# Mus musculus Krt25, Keratin, type I cytoskeletal 25

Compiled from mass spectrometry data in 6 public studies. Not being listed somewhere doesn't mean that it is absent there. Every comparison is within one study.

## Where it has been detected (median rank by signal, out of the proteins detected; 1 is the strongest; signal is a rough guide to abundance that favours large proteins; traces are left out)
  skin [rank 200 of 2700 (3 studies, 37 to 1600)]
  back skin [rank 670 of 3600 (1 study)]
  back skin dermis [rank 540 of 1900 (1 study)]
  forepaw [rank 880 of 3500 (1 study)]

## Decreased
  imiquimod with vehicle gel vs vehicle gel only [back skin of adult mice]: 190-fold (n=6)